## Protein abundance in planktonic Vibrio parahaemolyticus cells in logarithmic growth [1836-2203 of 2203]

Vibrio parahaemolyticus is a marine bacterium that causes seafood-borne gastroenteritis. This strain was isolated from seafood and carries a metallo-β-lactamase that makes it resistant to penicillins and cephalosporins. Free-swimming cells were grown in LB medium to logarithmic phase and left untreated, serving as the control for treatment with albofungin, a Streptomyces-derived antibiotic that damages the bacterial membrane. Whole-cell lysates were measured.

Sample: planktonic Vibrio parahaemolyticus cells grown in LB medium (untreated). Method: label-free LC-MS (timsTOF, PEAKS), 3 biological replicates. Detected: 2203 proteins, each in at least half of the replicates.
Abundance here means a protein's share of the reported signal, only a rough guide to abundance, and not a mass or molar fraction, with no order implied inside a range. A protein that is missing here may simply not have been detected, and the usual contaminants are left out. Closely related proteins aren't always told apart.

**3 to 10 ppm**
malate synthase A (aceB); Co2+/Mg2+ efflux protein ApaG (apaG); transcriptional regulator AsnC (asnC); vitamin B12 ABC transporter substrate-binding protein BtuF (btuF); H(+)/Cl(-) exchange transporter ClcA (clcA); envelope stress sensor histidine kinase CpxA (cpxA); RNase E specificity factor CsrD (csrD); sulfate transporter CysZ (cysZ); serine-type D-Ala-D-Ala carboxypeptidase (dacB); tRNA dihydrouridine synthase DusB (dusB); S-formylglutathione hydrolase (fghA); flagellar filament capping protein FliD (fliD); type 3 dihydrofolate reductase (folA); fumarate reductase subunit FrdD (frdD); galactose-1-epimerase (galM); rhomboid family intramembrane serine protease GlpG (glpG); sodium/glutamate symporter (gltS); type II secretion system protein GspL (gspL); menaquinone-dependent protoporphyrinogen IX dehydrogenase (hemG); DNA polymerase III subunit delta (holA); formimidoylglutamase (hutG); imidazolonepropionase (hutI); acetolactate synthase 2 catalytic subunit (ilvG); lipoprotein insertase outer membrane protein LolB (lolB); UDP-2 3-diacylglucosamine diphosphatase (lpxH); tetraacyldisaccharide 4'-kinase (lpxK).
MCE family putative adhesion factor MAM7 (mam7); lipid asymmetry maintenance ABC transporter permease subunit MlaE (mlaE); endolytic transglycosylase MltG (mltG); oxygen-insensitive NADPH nitroreductase (nfsA); (Na+)-NQR maturation NqrM (nqrM); ammonia-forming nitrite reductase cytochrome c552 subunit (nrfA); cytochrome c nitrite reductase Fe-S protein (nrfC); NAD(+) diphosphatase (nudC); outer membrane beta-barrel protein (NZ_MQUE01000001.1_prot_WP_005454858.1_67); amino acid ABC transporter substrate-binding protein (NZ_MQUE01000001.1_prot_WP_005457119.1_18); hypothetical protein (NZ_MQUE01000001.1_prot_WP_005457395.1_13); propionyl-CoA synthetase (NZ_MQUE01000001.1_prot_WP_025575482.1_20); tripartite tricarboxylate transporter substrate binding protein (NZ_MQUE01000001.1_prot_WP_029804429.1_21); 2OG-Fe(II) oxygenase (NZ_MQUE01000001.1_prot_WP_029807243.1_37); AI-2E family transporter (NZ_MQUE01000002.1_prot_WP_005457764.1_20); ABC transporter ATP-binding protein (NZ_MQUE01000002.1_prot_WP_005461254.1_18); ABC transporter ATP-binding protein (NZ_MQUE01000002.1_prot_WP_005462584.1_18); peptidoglycan DD-metalloendopeptidase family protein (NZ_MQUE01000002.1_prot_WP_005490383.1_18); TIGR03503 family protein (NZ_MQUE01000002.1_prot_WP_015297131.1_20); GNAT family N-acetyltransferase (NZ_MQUE01000002.1_prot_WP_021452994.1_20); DJ-1/PfpI family protein (NZ_MQUE01000002.1_prot_WP_024699363.1_19); patatin-like phospholipase family protein (NZ_MQUE01000002.1_prot_WP_029804782.1_18); cation:proton antiporter (NZ_MQUE01000003.1_prot_WP_005454558.1_37); ABC transporter ATP-binding protein (NZ_MQUE01000003.1_prot_WP_005456207.1_35); ferredoxin family protein (NZ_MQUE01000003.1_prot_WP_005461160.1_36); lytic murein transglycosylase (NZ_MQUE01000003.1_prot_WP_005479026.1_36).
hypothetical protein (NZ_MQUE01000003.1_prot_WP_005495934.1_35); YchJ family protein (NZ_MQUE01000003.1_prot_WP_015296531.1_34); iron-containing alcohol dehydrogenase (NZ_MQUE01000003.1_prot_WP_015296573.1_33); ATP-dependent DNA helicase (NZ_MQUE01000003.1_prot_WP_017448734.1_36); hypothetical protein (NZ_MQUE01000003.1_prot_WP_025525079.1_32); glycine zipper 2TM domain-containing protein (NZ_MQUE01000003.1_prot_WP_029803733.1_35); Slp family lipoprotein (NZ_MQUE01000003.1_prot_WP_029803863.1_36); PilZ domain-containing protein (NZ_MQUE01000003.1_prot_WP_029804270.1_35); ABC transporter permease (NZ_MQUE01000003.1_prot_WP_029804646.1_33); YdcF family protein (NZ_MQUE01000003.1_prot_WP_029804752.1_34); class I SAM-dependent methyltransferase (NZ_MQUE01000003.1_prot_WP_029806114.1_33); LacI family DNA-binding transcriptional regulator (NZ_MQUE01000006.1_prot_WP_005461087.1_43); Maf-like protein (NZ_MQUE01000006.1_prot_WP_005461824.1_42); ornithine carbamoyltransferase (NZ_MQUE01000006.1_prot_WP_005497313.1_42); hypothetical protein (NZ_MQUE01000006.1_prot_WP_017449512.1_42); prepilin-type N-terminal cleavage/methylation domain-containing protein (NZ_MQUE01000006.1_prot_WP_025621693.1_42); hypothetical protein (NZ_MQUE01000006.1_prot_WP_029804039.1_42); PglL family O-oligosaccharyltransferase (NZ_MQUE01000006.1_prot_WP_029805578.1_42); YjbF family lipoprotein (NZ_MQUE01000007.1_prot_WP_029804587.1_44); flagellar protein FliT (NZ_MQUE01000008.1_prot_WP_015297114.1_45); chemotaxis protein CheW (NZ_MQUE01000008.1_prot_WP_077345719.1_45); diguanylate cyclase (NZ_MQUE01000014.1_prot_WP_005455892.1_62); DUF2799 domain-containing protein (NZ_MQUE01000014.1_prot_WP_005460271.1_67); M23 family metallopeptidase (NZ_MQUE01000014.1_prot_WP_005460275.1_67); putative 4-hydroxy-4-methyl-2-oxoglutarate aldolase (NZ_MQUE01000014.1_prot_WP_005460676.1_62); cell division protein FtsQ/DivIB (NZ_MQUE01000014.1_prot_WP_005489880.1_59).
ABC transporter ATP-binding protein (NZ_MQUE01000014.1_prot_WP_029804467.1_47); conjugal transfer protein TraF (NZ_MQUE01000015.1_prot_WP_005455289.1_80); arylesterase (NZ_MQUE01000015.1_prot_WP_005455373.1_77); ATP-dependent endonuclease (NZ_MQUE01000015.1_prot_WP_005498813.1_75); LamB/YcsF family protein (NZ_MQUE01000015.1_prot_WP_005498854.1_78); TonB-dependent receptor (NZ_MQUE01000015.1_prot_WP_025522174.1_85); allophanate hydrolase subunit 1 (NZ_MQUE01000015.1_prot_WP_025787617.1_78); lipase (NZ_MQUE01000015.1_prot_WP_029804947.1_76); sigma-54 dependent transcriptional regulator (NZ_MQUE01000015.1_prot_WP_029805739.1_73); hypothetical protein (NZ_MQUE01000016.1_prot_864); transporter substrate-binding domain-containing protein (NZ_MQUE01000016.1_prot_WP_005462861.1_91); DUF3081 domain-containing protein (NZ_MQUE01000016.1_prot_WP_005464900.1_11); LysR family transcriptional regulator (NZ_MQUE01000016.1_prot_WP_005499789.1_90); carbonic anhydrase (NZ_MQUE01000016.1_prot_WP_005499797.1_90); polymer-forming cytoskeletal protein (NZ_MQUE01000016.1_prot_WP_020838276.1_10); 6-phospho-beta-glucosidase (NZ_MQUE01000016.1_prot_WP_021821156.1_10); polysaccharide biosynthesis tyrosine autokinase (NZ_MQUE01000016.1_prot_WP_024702183.1_10); bifunctional diguanylate cyclase/phosphodiesterase (NZ_MQUE01000016.1_prot_WP_025555826.1_91); DEAD/DEAH box helicase (NZ_MQUE01000016.1_prot_WP_029804303.1_10); ABC transporter substrate-binding protein (NZ_MQUE01000016.1_prot_WP_029804695.1_11); polysaccharide export protein (NZ_MQUE01000016.1_prot_WP_029805759.1_10); alpha/beta fold hydrolase (NZ_MQUE01000016.1_prot_WP_029806218.1_99); D-alanyl-D-alanine carboxypeptidase (NZ_MQUE01000016.1_prot_WP_029845754.1_99); ATP-binding protein (NZ_MQUE01000016.1_prot_WP_029862022.1_11); biotin/lipoyl-binding protein (NZ_MQUE01000016.1_prot_WP_139344274.1_12); patatin family protein (NZ_MQUE01000017.1_prot_WP_005453952.1_13).
hypothetical protein (NZ_MQUE01000017.1_prot_WP_005461782.1_14); histone deacetylase (NZ_MQUE01000017.1_prot_WP_029806858.1_14); PQQ-binding-like beta-propeller repeat protein (NZ_MQUE01000018.1_prot_WP_029806670.1_15); RTX family hemolysin (NZ_MQUE01000019.1_prot_1624); Gfo/Idh/MocA family oxidoreductase (NZ_MQUE01000019.1_prot_WP_015313433.1_16); ATP-binding protein (NZ_MQUE01000019.1_prot_WP_029803880.1_16); hypothetical protein (NZ_MQUE01000020.1_prot_WP_005373920.1_22); PTS sugar transporter subunit IIA (NZ_MQUE01000020.1_prot_WP_005391226.1_24); hypothetical protein (NZ_MQUE01000020.1_prot_WP_005461930.1_24); DEAD/DEAH box helicase (NZ_MQUE01000020.1_prot_WP_005462089.1_24); DUF134 domain-containing protein (NZ_MQUE01000020.1_prot_WP_005464150.1_22); monovalent cation:proton antiporter-2 (CPA2) family protein (NZ_MQUE01000020.1_prot_WP_005479240.1_23); hypothetical protein (NZ_MQUE01000020.1_prot_WP_005479882.1_22); helix-turn-helix transcriptional regulator (NZ_MQUE01000020.1_prot_WP_017447919.1_23); methyl-accepting chemotaxis protein (NZ_MQUE01000020.1_prot_WP_020835035.1_24); DUF808 domain-containing protein (NZ_MQUE01000020.1_prot_WP_025533645.1_23); TetR/AcrR family transcriptional regulator (NZ_MQUE01000020.1_prot_WP_025623567.1_22); catalase (NZ_MQUE01000020.1_prot_WP_029803775.1_22); electron transfer flavoprotein-ubiquinone oxidoreductase (NZ_MQUE01000020.1_prot_WP_029803825.1_25); fatty acid cis/trans isomerase (NZ_MQUE01000020.1_prot_WP_029804402.1_25); tetratricopeptide repeat protein (NZ_MQUE01000020.1_prot_WP_029804477.1_20); glutaredoxin (NZ_MQUE01000020.1_prot_WP_029804672.1_24); phospholipase D family protein (NZ_MQUE01000020.1_prot_WP_029804738.1_22); hemin ABC transporter substrate-binding protein (NZ_MQUE01000020.1_prot_WP_029804941.1_23); siderophore ABC transporter substrate-binding protein (NZ_MQUE01000020.1_prot_WP_029805123.1_25); DUF3541 domain-containing protein (NZ_MQUE01000020.1_prot_WP_029805174.1_21).
tetratricopeptide repeat protein (NZ_MQUE01000020.1_prot_WP_029862306.1_25); sugar-binding transcriptional regulator (NZ_MQUE01000022.1_prot_WP_005463541.1_28); response regulator transcription factor (NZ_MQUE01000022.1_prot_WP_005463721.1_27); GGDEF domain-containing protein (NZ_MQUE01000022.1_prot_WP_029803596.1_27); thiolase family protein (NZ_MQUE01000022.1_prot_WP_029803605.1_27); NUDIX hydrolase (NZ_MQUE01000022.1_prot_WP_029805920.1_26); slipin family protein (NZ_MQUE01000022.1_prot_WP_029806611.1_27); dienelactone hydrolase family protein (NZ_MQUE01000022.1_prot_WP_169610060.1_27); membrane protein (NZ_MQUE01000023.1_prot_WP_005382013.1_28); zinc ribbon domain-containing protein (NZ_MQUE01000023.1_prot_WP_005460239.1_30); flagellar motor protein MotB (NZ_MQUE01000023.1_prot_WP_005460634.1_29); SirB1 family protein (NZ_MQUE01000023.1_prot_WP_005481357.1_28); haloacid dehalogenase-like hydrolase (NZ_MQUE01000023.1_prot_WP_024703694.1_30); ABC transporter permease subunit (NZ_MQUE01000023.1_prot_WP_029804680.1_30); beta-N-acetylhexosaminidase (NZ_MQUE01000023.1_prot_WP_029806390.1_28); DUF3630 family protein (NZ_MQUE01000028.1_prot_WP_005458579.1_31); acyltransferase (NZ_MQUE01000032.1_prot_WP_020904428.1_37); transporter substrate-binding domain-containing protein (NZ_MQUE01000032.1_prot_WP_024703791.1_38); glutathione S-transferase (NZ_MQUE01000034.1_prot_WP_005499689.1_38); EAL domain-containing protein (NZ_MQUE01000035.1_prot_WP_029805039.1_39); EAL domain-containing protein (NZ_MQUE01000035.1_prot_WP_029805976.1_39); DUF924 domain-containing protein (NZ_MQUE01000042.1_prot_WP_005460763.1_41); ABC transporter substrate-binding protein (NZ_MQUE01000042.1_prot_WP_029804391.1_40); pyruvate dehydrogenase (acetyl-transferring) E1 component subunit alpha (pdhA); CDP-diacylglycerol--glycerol-3-phosphate 3-phosphatidyltransferase (pgsA); primosomal protein N' (priA).
envelope stress response membrane protein PspC (pspC); TonB-dependent siderophore vibrioferrin receptor PvuA (pvuA); ATP-dependent DNA helicase RecG (recG); ribosomal protein S18-alanine N-acetyltransferase (rimI); bifunctional tRNA pseudouridine(32) synthase/23S rRNA pseudouridine(746) synthase RluA (rluA); RNA pyrophosphohydrolase (rppH); Holliday junction branch migration protein RuvA (ruvA); SsrA-binding protein SmpB (smpB); spermidine N1-acetyltransferase (speG); thiamine kinase (thiK); thiamine ABC transporter ATP-binding protein (thiQ); tRNA pseudouridine(65) synthase TruC (truC); type III secretion system needle tip protein VcrV (vcrV); iron chelate ABC transporter ATP-binding protein VctC (vctC); multidrug efflux RND transporter periplasmic adaptor subunit VmeE (vmeE); efflux RND transporter periplasmic adaptor subunit VmeG (vmeG); multidrug efflux RND transporter permease subunit VmeV (vmeV); multidrug efflux RND transporter permease subunit VmeZ (vmeZ); flap endonuclease Xni (xni); exodeoxyribonuclease VII large subunit (xseA); Zn(2+)-responsive transcriptional regulator (zntR).

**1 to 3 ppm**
Fe/S-dependent 2-methylisocitrate dehydratase AcnD (acnD); argininosuccinate lyase (argH); biotin synthase BioB (bioB); bifunctional biotin-- (birA); two-component system response regulator BtsR (btsR); cytochrome c biogenesis heme-transporting ATPase CcmA (ccmA); CDF family Co(II)/Ni(II) efflux transporter DmeF (dmeF); flagellar basal body rod protein FlgB (flgB); flagellar basal body rod protein FlgC (flgC); type 2 isopentenyl-diphosphate Delta-isomerase (fni); 2-amino-4-hydroxy-6-hydroxymethyldihydropteridine diphosphokinase (folK); tRNA glutamyl-Q(34) synthetase GluQRS (gluQRS); acetolactate synthase 2 small subunit (ilvM); murein transglycosylase A (mltA); GTP 3' 8-cyclase MoaA (moaA); molybdate ABC transporter ATP-binding protein ModF (modF); phospho-N-acetylmuramoyl-pentapeptide-transferase (mraY); glutamate racemase (murI); bifunctional DNA-formamidopyrimidine glycosylase/DNA-(apurinic or apyrimidinic site) lyase (mutM); sensor domain-containing diguanylate cyclase (NZ_MQUE01000001.1_prot_WP_005453915.1_93); manganese-dependent inorganic pyrophosphatase (NZ_MQUE01000001.1_prot_WP_005477846.1_33); TAXI family TRAP transporter solute-binding subunit (NZ_MQUE01000001.1_prot_WP_021448581.1_21); alkaline phosphatase family protein (NZ_MQUE01000001.1_prot_WP_029804209.1_56); molecular chaperone TorD family protein (NZ_MQUE01000001.1_prot_WP_029804217.1_62).
cupin domain-containing protein (NZ_MQUE01000001.1_prot_WP_237772157.1_33); peptidoglycan DD-metalloendopeptidase family protein (NZ_MQUE01000002.1_prot_WP_005455560.1_17); SCP2 domain-containing protein (NZ_MQUE01000002.1_prot_WP_005490392.1_18); GreA/GreB family elongation factor (NZ_MQUE01000002.1_prot_WP_015297155.1_19); A24 family peptidase (NZ_MQUE01000002.1_prot_WP_025501249.1_18); RecQ family ATP-dependent DNA helicase (NZ_MQUE01000002.1_prot_WP_025983323.1_19); LysM peptidoglycan-binding domain-containing protein (NZ_MQUE01000002.1_prot_WP_029803834.1_20); P-II family nitrogen regulator (NZ_MQUE01000003.1_prot_WP_005382084.1_37); TetR/AcrR family transcriptional regulator (NZ_MQUE01000003.1_prot_WP_005462382.1_33); hypothetical protein (NZ_MQUE01000003.1_prot_WP_005462601.1_33); TetR/AcrR family transcriptional regulator (NZ_MQUE01000003.1_prot_WP_005462636.1_33); membrane protein (NZ_MQUE01000003.1_prot_WP_005495629.1_33); DUF1415 domain-containing protein (NZ_MQUE01000003.1_prot_WP_025556052.1_32); AraC family transcriptional regulator (NZ_MQUE01000003.1_prot_WP_029803859.1_36); glycosyltransferase family 2 protein (NZ_MQUE01000003.1_prot_WP_029804362.1_36); outer membrane lipoprotein carrier protein LolA (NZ_MQUE01000003.1_prot_WP_029804365.1_36); J domain-containing protein (NZ_MQUE01000003.1_prot_WP_029805352.1_33); hemolysin family protein (NZ_MQUE01000003.1_prot_WP_225868815.1_36); secondary thiamine-phosphate synthase enzyme YjbQ (NZ_MQUE01000004.1_prot_WP_029806651.1_40); virulence factor BrkB family protein (NZ_MQUE01000007.1_prot_WP_005456793.1_43); EAL domain-containing protein (NZ_MQUE01000007.1_prot_WP_020904381.1_43); AsmA family protein (NZ_MQUE01000007.1_prot_WP_029845785.1_43); sigma-70 family RNA polymerase sigma factor (NZ_MQUE01000008.1_prot_WP_005479482.1_45); type II toxin-antitoxin system Phd/YefM family antitoxin (NZ_MQUE01000009.1_prot_WP_005448240.1_45).
SLC13 family permease (NZ_MQUE01000014.1_prot_WP_005454668.1_47); ABC transporter permease (NZ_MQUE01000014.1_prot_WP_005454685.1_47); sensor histidine kinase (NZ_MQUE01000014.1_prot_WP_005460269.1_67); DUF1249 family protein (NZ_MQUE01000014.1_prot_WP_005482022.1_56); glutamate synthase subunit beta (NZ_MQUE01000014.1_prot_WP_005497129.1_61); HAD family phosphatase (NZ_MQUE01000014.1_prot_WP_021450154.1_53); methyltransferase (NZ_MQUE01000014.1_prot_WP_029805748.1_64); DUF2861 family protein (NZ_MQUE01000015.1_prot_WP_005455351.1_80); diguanylate cyclase (NZ_MQUE01000015.1_prot_WP_005479359.1_81); SgrR family transcriptional regulator (NZ_MQUE01000015.1_prot_WP_024701251.1_77); ABC transporter substrate-binding protein (NZ_MQUE01000015.1_prot_WP_029802462.1_73); LysR family transcriptional regulator (NZ_MQUE01000015.1_prot_WP_029804423.1_79); efflux RND transporter periplasmic adaptor subunit (NZ_MQUE01000015.1_prot_WP_029804788.1_82); efflux RND transporter permease subunit (NZ_MQUE01000015.1_prot_WP_029804789.1_82); VF530 family protein (NZ_MQUE01000016.1_prot_WP_005396617.1_98); GntR family transcriptional regulator (NZ_MQUE01000016.1_prot_WP_005464887.1_11); response regulator (NZ_MQUE01000016.1_prot_WP_005477499.1_11); DUF3302 domain-containing protein (NZ_MQUE01000016.1_prot_WP_005478107.1_88); MBL fold metallo-hydrolase (NZ_MQUE01000016.1_prot_WP_021450395.1_11); AraC family transcriptional regulator (NZ_MQUE01000016.1_prot_WP_025540660.1_10); alpha-amylase family glycosyl hydrolase (NZ_MQUE01000016.1_prot_WP_029803549.1_99); hypothetical protein (NZ_MQUE01000016.1_prot_WP_029804236.1_88); VOC family protein (NZ_MQUE01000016.1_prot_WP_029804452.1_92); hypothetical protein (NZ_MQUE01000016.1_prot_WP_029804679.1_11).
patatin family protein (NZ_MQUE01000016.1_prot_WP_029805755.1_99); response regulator (NZ_MQUE01000017.1_prot_WP_005457930.1_12); OmpA family protein (NZ_MQUE01000017.1_prot_WP_005494483.1_13); hypothetical protein (NZ_MQUE01000017.1_prot_WP_021449877.1_14); DUF2989 domain-containing protein (NZ_MQUE01000017.1_prot_WP_029805723.1_14); CpxP family protein (NZ_MQUE01000018.1_prot_WP_005487153.1_14); potassium/proton antiporter (NZ_MQUE01000018.1_prot_WP_015297432.1_14); cation acetate symporter (NZ_MQUE01000018.1_prot_WP_077345808.1_14); magnesium transporter (NZ_MQUE01000019.1_prot_WP_005477172.1_16); beta-ketoacyl-ACP reductase (NZ_MQUE01000019.1_prot_WP_020838098.1_16); LysR family transcriptional regulator (NZ_MQUE01000020.1_prot_WP_005454286.1_25); LysR family transcriptional regulator (NZ_MQUE01000020.1_prot_WP_005461973.1_24); transcriptional regulator (NZ_MQUE01000020.1_prot_WP_005462031.1_24); NUDIX domain-containing protein (NZ_MQUE01000020.1_prot_WP_005463941.1_22); DeoR/GlpR family DNA-binding transcription regulator (NZ_MQUE01000020.1_prot_WP_005463954.1_22); phospholipase A (NZ_MQUE01000020.1_prot_WP_005478421.1_26); OmpA family protein (NZ_MQUE01000020.1_prot_WP_005482692.1_24); energy transducer TonB (NZ_MQUE01000020.1_prot_WP_005484262.1_20); HopJ type III effector protein (NZ_MQUE01000020.1_prot_WP_021451084.1_24); DUF333 domain-containing protein (NZ_MQUE01000020.1_prot_WP_023624800.1_21); nicotinate-nicotinamide nucleotide adenylyltransferase (NZ_MQUE01000020.1_prot_WP_025521448.1_23); 5'-nucleotidase C-terminal domain-containing protein (NZ_MQUE01000020.1_prot_WP_029803792.1_22); enoyl-CoA hydratase/isomerase family protein (NZ_MQUE01000020.1_prot_WP_029803810.1_25); alpha-ketoacid dehydrogenase subunit beta (NZ_MQUE01000020.1_prot_WP_029803827.1_25).
sigma-54 dependent transcriptional regulator (NZ_MQUE01000020.1_prot_WP_029804459.1_21); sodium:proton antiporter (NZ_MQUE01000020.1_prot_WP_029804658.1_22); universal stress protein (NZ_MQUE01000020.1_prot_WP_029804746.1_26); Crp/Fnr family transcriptional regulator (NZ_MQUE01000020.1_prot_WP_029805121.1_25); hybrid sensor histidine kinase/response regulator (NZ_MQUE01000020.1_prot_WP_029805153.1_25); VWA domain-containing protein (NZ_MQUE01000020.1_prot_WP_029805191.1_25); GH92 family glycosyl hydrolase (NZ_MQUE01000020.1_prot_WP_029852958.1_22); cystatin domain-containing protein (NZ_MQUE01000022.1_prot_WP_005480328.1_27); GNAT family N-acetyltransferase (NZ_MQUE01000022.1_prot_WP_005499071.1_27); hypothetical protein (NZ_MQUE01000022.1_prot_WP_025509265.1_27); molybdopterin-dependent oxidoreductase (NZ_MQUE01000022.1_prot_WP_025556166.1_28); NAD(P)H-hydrate dehydratase (NZ_MQUE01000022.1_prot_WP_025624905.1_28); SRPBCC family protein (NZ_MQUE01000022.1_prot_WP_029804112.1_27); ATP-binding protein (NZ_MQUE01000024.1_prot_WP_029806263.1_31); iron-siderophore ABC transporter substrate-binding protein (NZ_MQUE01000034.1_prot_WP_005463014.1_39); fructose-specific PTS transporter subunit EIIC (NZ_MQUE01000034.1_prot_WP_025442983.1_38); VWA domain-containing protein (NZ_MQUE01000034.1_prot_WP_077345949.1_39); hypothetical protein (NZ_MQUE01000035.1_prot_WP_005489749.1_39); RNase III inhibitor (NZ_MQUE01000042.1_prot_WP_029805905.1_41); Sbal_3080 family lipoprotein (NZ_MQUE01000053.1_prot_WP_225868805.1_41); peptidoglycan editing factor PgeF (pgeF); phosphate regulon sensor histidine kinase PhoR (phoR); exopolyphosphatase (ppx); 2-methylcitrate synthase (prpC).
2-methylaconitate cis-trans isomerase PrpF (prpF); phosphate ABC transporter ATP-binding protein PstB (pstB); phosphoenolpyruvate--protein phosphotransferase (ptsP); RNA polymerase sigma factor RpoH (rpoH); succinate dehydrogenase cytochrome b556 subunit (sdhC); DNA endonuclease SmrA (smrA); tRNA (N6-threonylcarbamoyladenosine(37)-N6)-methyltransferase TrmO (tsaA); sulfurtransferase complex subunit TusC (tusC); multidrug efflux RND transporter permease subunit VmeF (vmeF); type III secretion system needle filament protein VscF (vscF); site-specific tyrosine recombinase XerD (xerD); YccS family putative transporter (yccS); acyl-CoA thioester hydrolase YciA (yciA); lipid kinase YegS (yegS); 5'-deoxynucleotidase (yfbR); zinc ABC transporter ATP-binding protein ZnuC (znuC).

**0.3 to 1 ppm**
class IV adenylate cyclase (cyaB); type III secretion system regulon anti-activator ExsD (esxD); heme lyase NrfEFG subunit NrfF (nrfF); glucosaminidase domain-containing protein (NZ_MQUE01000001.1_prot_WP_029845814.1_13); EAL domain-containing protein (NZ_MQUE01000001.1_prot_WP_229651029.1_33); hypothetical protein (NZ_MQUE01000002.1_prot_WP_015297256.1_18); family 20 glycosylhydrolase (NZ_MQUE01000002.1_prot_WP_029804687.1_18); glycoside hydrolase family 9 protein (NZ_MQUE01000002.1_prot_WP_029804689.1_18); SulP family inorganic anion transporter (NZ_MQUE01000002.1_prot_WP_029806995.1_20); LrgB family protein (NZ_MQUE01000003.1_prot_WP_005454891.1_32); hotdog family protein (NZ_MQUE01000003.1_prot_WP_015296415.1_36); GGDEF domain-containing protein (NZ_MQUE01000003.1_prot_WP_023624111.1_36); 1-acyl-sn-glycerol-3-phosphate acyltransferase (NZ_MQUE01000003.1_prot_WP_025498686.1_36); MaoC family dehydratase (NZ_MQUE01000007.1_prot_WP_020839968.1_44); hypothetical protein (NZ_MQUE01000007.1_prot_WP_029804921.1_43); hypothetical protein (NZ_MQUE01000014.1_prot_WP_029805361.1_67); general secretion pathway protein GspB (NZ_MQUE01000014.1_prot_WP_029806485.1_55); anaerobic C4-dicarboxylate transporter (NZ_MQUE01000015.1_prot_WP_005460955.1_85); AI-2E family transporter (NZ_MQUE01000016.1_prot_WP_005484213.1_98); TetR/AcrR family transcriptional regulator (NZ_MQUE01000016.1_prot_WP_025788520.1_96); ferredoxin--NADP reductase (NZ_MQUE01000016.1_prot_WP_029803556.1_98); helix-turn-helix transcriptional regulator (NZ_MQUE01000016.1_prot_WP_029805948.1_11); siderophore-interacting protein (NZ_MQUE01000016.1_prot_WP_029806492.1_12); hypothetical protein (NZ_MQUE01000016.1_prot_WP_031817187.1_11); Hpt domain-containing protein (NZ_MQUE01000017.1_prot_WP_029805118.1_14); hybrid sensor histidine kinase/response regulator (NZ_MQUE01000017.1_prot_WP_029806549.1_12).
cob(I)alamin adenolsyltransferase/cobinamide ATP-dependent adenolsyltransferase (NZ_MQUE01000019.1_prot_WP_017447347.1_16); methyl-accepting chemotaxis protein (NZ_MQUE01000019.1_prot_WP_029806334.1_17); RES family NAD+ phosphorylase (NZ_MQUE01000020.1_prot_WP_005376497.1_26); HlyD family efflux transporter periplasmic adaptor subunit (NZ_MQUE01000020.1_prot_WP_005462020.1_23); LysR family transcriptional regulator (NZ_MQUE01000020.1_prot_WP_005479816.1_22); winged helix-turn-helix domain-containing protein (NZ_MQUE01000020.1_prot_WP_005482591.1_23); ABC transporter ATP-binding protein (NZ_MQUE01000020.1_prot_WP_015312993.1_23); 3'-5' exonuclease (NZ_MQUE01000020.1_prot_WP_021821603.1_26); nucleoside/nucleotide kinase family protein (NZ_MQUE01000020.1_prot_WP_025628692.1_24); YdcF family protein (NZ_MQUE01000020.1_prot_WP_029805270.1_21); sugar O-acetyltransferase (NZ_MQUE01000022.1_prot_WP_025606195.1_28); acyl-CoA dehydrogenase family protein (NZ_MQUE01000022.1_prot_WP_029803604.1_27); porin (NZ_MQUE01000023.1_prot_WP_005453980.1_28); bifunctional GNAT family N-acetyltransferase/carbon-nitrogen hydrolase family protein (NZ_MQUE01000023.1_prot_WP_005464264.1_30); DUF294 nucleotidyltransferase-like domain-containing protein (NZ_MQUE01000024.1_prot_WP_017448443.1_30); mechanosensitive ion channel family protein (NZ_MQUE01000034.1_prot_WP_005463003.1_39); DUF484 family protein (NZ_MQUE01000035.1_prot_WP_020839837.1_39); DUF3087 domain-containing protein (NZ_MQUE01000042.1_prot_WP_029806938.1_40); phosphate ABC transporter permease PstA (pstA); DNA replication/repair protein RecF (recF); type VI secretion system contractile sheath large subunit (tssC); SctQ family type III secretion system cytoplasmic ring protein VscQ (vscQ); L-Ala-D/L-Glu epimerase (ycjG).

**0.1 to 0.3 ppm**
cbb3-type cytochrome oxidase assembly protein CcoS (ccoS); energy-coupling factor ABC transporter ATP-binding protein (NZ_MQUE01000001.1_prot_WP_005396189.1_10); TfoX/Sxy family DNA transformation protein (NZ_MQUE01000003.1_prot_WP_005457243.1_35); ATP-binding cassette domain-containing protein (NZ_MQUE01000003.1_prot_WP_020903950.1_33); diguanylate cyclase (NZ_MQUE01000003.1_prot_WP_029806802.1_33); 6-phospho-beta-glucosidase (NZ_MQUE01000006.1_prot_WP_015297302.1_42).